GTP-binding protein Rheb (RHEB) in Bos taurus

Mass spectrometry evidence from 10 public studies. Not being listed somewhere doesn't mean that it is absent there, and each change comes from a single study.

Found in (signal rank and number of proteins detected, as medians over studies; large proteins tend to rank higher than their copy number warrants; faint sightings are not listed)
myoblasts; #520 of 4800 (1 study)
milk somatic cells; #590 of 1500 (1 study)
MDBK cells (Bos taurus with Caprine alphaherpesvirus 1); #1100 of 3100 (1 study)
MDBK cells; #1100 of 3100 (1 study)
submandibular gland; #1500 of 3100 (1 study)
kidney; #2100 of 5200 (1 study)
testis; #2000 of 4400 (1 study)
blastocyst; #1600 of 2300 (1 study)
arcuate nucleus; #2500 of 4300 (1 study)
granulosa cells; #2400 of 4100 (1 study)
anterior pituitary; #2400 of 3800 (1 study)